# Arabidopsis thaliana PAB4 – Polyadenylate-binding protein 4

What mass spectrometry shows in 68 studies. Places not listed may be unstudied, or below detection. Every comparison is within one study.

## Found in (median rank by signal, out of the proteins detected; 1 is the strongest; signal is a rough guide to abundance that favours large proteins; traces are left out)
* cell suspension culture; rank 290 of 4800 (1 study)
* mature pollen; rank 470 of 3700 (1 study)
* embryo; rank 390 of 1900 (1 study)
* cultured cells; rank 550 of 3500 (3 studies, 510 to 910)
* rosette; rank 470 of 2500 (5 studies, 390 to 1200)
* seedling; rank 640 of 3800 (19 studies, middle half 480 to 900)
* root; rank 810 of 5700 (6 studies, 460 to 1500)
* whole plant; rank 810 of 4600 (5 studies, 610 to 1200)
* leaf epidermis; rank 770 of 3700 (1 study)
* leaf epidermis (Arabidopsis thaliana with Fusarium graminearum); rank 920 of 3600 (1 study)
* leaf; rank 800 of 2700 (12 studies, middle half 520 to 970)
* shoot; rank 1200 of 4400 (5 studies, 630 to 1700)
* seedling (Arabidopsis thaliana with Actinacidiphila bryophytorum); rank 850 of 2400 (1 study)
* seed; rank 690 of 1400 (3 studies, 490 to 960)
* seedling (Arabidopsis thaliana with Actinacidiphila cocklensis); rank 930 of 2400 (1 study)

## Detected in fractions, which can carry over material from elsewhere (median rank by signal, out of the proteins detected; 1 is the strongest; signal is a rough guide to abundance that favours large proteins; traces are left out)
* cell suspension culture, soluble fraction; rank 270 of 6000 (1 study)
* leaf, ammonium sulfate fraction; rank 260 of 1300 (1 study)
* cotyledon, soluble fraction; rank 540 of 1800 (1 study)
* leaf, cell wall; rank 620 of 2300 (1 study)
* chloroplasts; rank 810 of 3700 (1 study)
* leaf, membranes; rank 740 of 2600 (1 study)
* root, plasma membrane; rank 1100 of 4800 (1 study)
* seed, monosomes; rank 1400 of 6300 (1 study)

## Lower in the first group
* leaves of 5-week-old Arabidopsis thaliana Col-0 plants | 8 h high light vs normal light | 1.5-fold (n=4)
* Arabidopsis thaliana plants | nitrogen starvation vs control with nitrogen, in atg7 knockout | 1.6-fold (n=4)
* Arabidopsis thaliana plants | nitrogen starvation vs control with nitrogen, in atg8 nine-gene mutant | 1.5-fold (n=4)

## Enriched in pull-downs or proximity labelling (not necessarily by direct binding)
* TAP pull-downs from Arabidopsis thaliana cell cultures | tagged bait pull-down vs empty vector pull-down | 4.2-fold (n=3)
* anti-GFP pull-downs from Arabidopsis thaliana seedlings | GFP-FREE1 pull-down vs GFP alone | quantified only in GFP-FREE1 (n=3)
* anti-GFP pull-downs from Arabidopsis thaliana seedlings | GFP-AGO1 pull-down vs Col-0 (no GFP) control pull-down, both after 1 h at 37°C | 6.7-fold (n=4)
* streptavidin bead pull-downs of nucleoplasmic extracts from aerial parts of 14-day-old Arabidopsis thaliana Col-0 plants | pri-miR159a stem-loop RNA pull-down vs empty beads | 5.1-fold (n=4)

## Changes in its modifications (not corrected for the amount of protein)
* K324 ubiquitination (K-ε-GG) (O22173): 10-day-old Arabidopsis thaliana seedlings | dexamethasone (10 µM, 6 h, VND7 induction) vs mock, in VND7-VP16-GR line | 1.5-fold lower (n=4)